# Alpha-1,3-mannosyltransferase MNT3 (MNT3), Saccharomyces cerevisiae

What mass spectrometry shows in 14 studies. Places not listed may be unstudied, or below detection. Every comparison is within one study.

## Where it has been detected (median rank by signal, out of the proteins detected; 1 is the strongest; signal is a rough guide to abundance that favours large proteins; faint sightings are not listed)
cultured cells — rank 2300 of 3600 (8 studies, middle half 2000 to 2900)

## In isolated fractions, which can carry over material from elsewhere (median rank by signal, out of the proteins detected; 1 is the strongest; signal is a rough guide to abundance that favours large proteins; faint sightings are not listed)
cultured cells, ER membranes, Rtn1 immunoisolation — rank 490 of 2300 (1 study)
cultured cells, ER membranes, Elo3 immunoisolation — rank 520 of 2100 (1 study)
cultured cells, carbonate-washed membranes — rank 670 of 2900 (1 study)

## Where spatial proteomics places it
Golgi apparatus — yeast cells
golgi apparatus — yeast cells

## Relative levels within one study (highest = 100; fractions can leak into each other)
fractions of cultured cells: ER membranes, Rtn1 immunoisolation 100, carbonate-washed membranes 89, crude membranes 38, whole 12
fractions of cultured cells: 12,000 g pellet 100, 24,000 g pellet 90, 6,000 g pellet 48, 1,000 g pellet 39, down to 78,000 g pellet 30

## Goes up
2 ug/ml tunicamycin (3 h) vs untreated [whole-cell homogenate of Saccharomyces cerevisiae (strain SSY122) cells grown in SCD medium]: quantified only in tunicamycin (n=3)

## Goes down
desiccated and rehydrated soluble fraction vs total lysate [clarified lysate of Saccharomyces cerevisiae BY4742 cells from log-phase culture]: 1.8x (n=3)

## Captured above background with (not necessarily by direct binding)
V5-Pdr3 pull-down vs untagged control, both under import stress [anti-V5 pull-downs of V5-Pdr3 from W303 yeast cells vs anti-V5 pull-downs from W303 yeast cells (no V5 tag control)]: quantified only in import stress (n=2)

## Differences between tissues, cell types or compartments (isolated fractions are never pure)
Elo3-isolated ER membranes vs whole cell lysate [Saccharomyces cerevisiae cells expressing Elo3 bait grown in SCD complete medium]: 22x higher (n=3)
Rtn1-isolated ER membranes vs whole cell lysate [Saccharomyces cerevisiae cells expressing Rtn1 bait grown in SCD complete medium]: 20x higher (n=3)